At4g18930 (Cyclic phosphodiesterase), Arabidopsis thaliana

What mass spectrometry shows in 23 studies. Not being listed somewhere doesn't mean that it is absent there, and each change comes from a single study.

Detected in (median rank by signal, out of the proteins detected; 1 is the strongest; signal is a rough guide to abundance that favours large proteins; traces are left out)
seedling	no. 1500 of 5400 (7 studies, 1200 to 4600)
leaf	no. 1200 of 2200 (4 studies, 640 to 1800)
root	no. 2100 of 5700 (6 studies, 1300 to 2600)
whole plant	no. 2100 of 4900 (3 studies, 1700 to 4600)
leaf epidermis (Arabidopsis thaliana with Fusarium graminearum)	no. 2000 of 3600 (1 study)
seed	no. 3000 of 7800 (1 study)
cell suspension culture	no. 2500 of 4800 (1 study)
leaf epidermis	no. 2400 of 3700 (1 study)
shoot	no. 3500 of 6100 (2 studies, 3200 to 3700)

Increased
rosette leaves of Arabidopsis thaliana Col-0 plants | combined high light and chilling stress (72 h) vs control conditions, in Col-0 | 1.7x (n=3)
whole Arabidopsis thaliana plants | var1-1 mutant vs wild type, under cold stress at 12 °C | quantified only in var1 cold (n=3)
Arabidopsis thaliana Col-0 plants | nitrogen starvation vs control with nitrogen | 1.9x (n=4)
Arabidopsis thaliana plants | nitrogen starvation vs control with nitrogen, in atg5 knockout | 1.9x (n=4)
Arabidopsis thaliana plants | nitrogen starvation vs control with nitrogen, in atg7 knockout | 2x (n=4)
Arabidopsis thaliana plants | nitrogen starvation vs control with nitrogen, in atg8 nine-gene mutant | 1.6x (n=4)